Title: RPL27C (Large ribosomal subunit protein eL27x) in Arabidopsis thaliana [P51419]

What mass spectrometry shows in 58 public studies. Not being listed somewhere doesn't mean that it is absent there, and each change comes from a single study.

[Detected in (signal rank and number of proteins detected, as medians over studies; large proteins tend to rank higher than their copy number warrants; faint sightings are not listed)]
mature pollen; #130 of 3700 (1 study)
embryo; #140 of 1900 (1 study)
root; #320 of 5700 (6 studies, 87 to 720)
seed; #420 of 7800 (1 study)
rosette; #370 of 2500 (5 studies, 270 to 610)
dry seed; #430 of 2800 (1 study)
whole plant; #610 of 4500 (4 studies, 140 to 710)
cell suspension culture; #690 of 4800 (1 study)
leaf; #540 of 2900 (10 studies, middle half 340 to 650)
seedling; #620 of 3500 (16 studies, middle half 380 to 700)
shoot; #700 of 4400 (5 studies, 240 to 840)
seedling (Arabidopsis thaliana with Actinacidiphila bryophytorum); #680 of 2400 (1 study)
seedling (Arabidopsis thaliana with Actinacidiphila cocklensis); #860 of 2400 (1 study)

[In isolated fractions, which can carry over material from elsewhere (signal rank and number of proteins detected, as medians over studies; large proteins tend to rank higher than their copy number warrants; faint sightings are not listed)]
seed, monosomes; #43 of 6300 (1 study)
seed, polysomes; #310 of 5300 (1 study)
cultured cells, clathrin-coated vesicles; #320 of 3400 (1 study)
pollen, mitochondria; #170 of 880 (1 study)
inflorescence, nuclei-enriched extract; #340 of 3200 (1 study)
leaf, thylakoid membranes; #360 of 2000 (1 study)
leaf nuclei, nuclear extract; #390 of 1600 (1 study)
shoot, thylakoids; #530 of 2600 (1 study)
leaf, cell wall; #530 of 2300 (1 study)
leaf, membranes; #520 of 2000 (2 studies, 360 to 680)
root, plasma membrane; #1300 of 4800 (1 study)

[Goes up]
gun1-101 clpc1 double mutant (20 days) vs wild type (11 days) — seedlings of Arabidopsis thaliana Col-0 — 1.5-fold (n=3)

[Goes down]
nitrogen starvation vs control with nitrogen, in atg7 knockout — Arabidopsis thaliana plants — 2.1-fold (n=4)
nitrogen starvation vs control with nitrogen, in atg8 nine-gene mutant — Arabidopsis thaliana plants — 1.7-fold (n=4)

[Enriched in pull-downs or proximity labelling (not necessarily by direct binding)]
UV crosslinked vs non-crosslinked oligo(dT) capture — oligo(dT) RNA interactome capture pull-downs from leaves of mature Arabidopsis thaliana Col-0 plants — 8.1-fold (n=4)
RPL18 pull-down vs Col-0 control — immunoprecipitates from mitochondria-enriched fractions of Arabidopsis thaliana seedlings — quantified only in RPL18 IP (n=2)